Title: Oryza sativa OsJ_21455 – Dihydrolipoamide acetyltransferase component of pyruvate dehydrogenase complex

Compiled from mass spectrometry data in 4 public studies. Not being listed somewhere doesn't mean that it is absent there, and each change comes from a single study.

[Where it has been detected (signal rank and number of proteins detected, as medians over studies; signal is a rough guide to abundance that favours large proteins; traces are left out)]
- leaf  #1100 of 7800 (3 studies, 620 to 3600)
- seed  #980 of 6000 (1 study)
- cultured cells  #920 of 1900 (1 study)